Targeted TCA cycle organic acids in heart tissue from sedentary adult female F344 rats

Hearts were taken from 6-month-old female Fischer 344 rats that served as sedentary controls in an 8-week treadmill endurance training study. On five days a week these controls spent 15 minutes on a stationary treadmill. Powdered heart tissue was measured with a targeted gas chromatography–mass spectrometry panel covering lactate, the tricarboxylic acid (TCA) cycle intermediates, and the related amino acids glutamate and aspartate.

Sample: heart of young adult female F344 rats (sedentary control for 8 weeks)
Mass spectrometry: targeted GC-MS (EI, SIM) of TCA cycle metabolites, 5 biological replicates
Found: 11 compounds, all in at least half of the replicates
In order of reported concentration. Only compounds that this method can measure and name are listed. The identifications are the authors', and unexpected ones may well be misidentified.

1. Lactic acid
2. Glutamic acid
3. Aspartic acid
4. Malic acid
5. Fumaric acid
6. Succinic acid
7. Citric acid
8. 2-Oxoglutaric acid
9. cis-Aconitic acid
10. 2-Hydroxyglutaric acid
11. Isocitric acid

Lactate leads the panel by a wide margin. Glutamate and aspartate, which exchange carbon with the cycle through transamination, come next, and 2-oxoglutarate and cis-aconitate are among the lowest. Lactate and succinate in heart tissue can rise within moments of ischemia between death and freezing, so their levels may partly reflect tissue handling.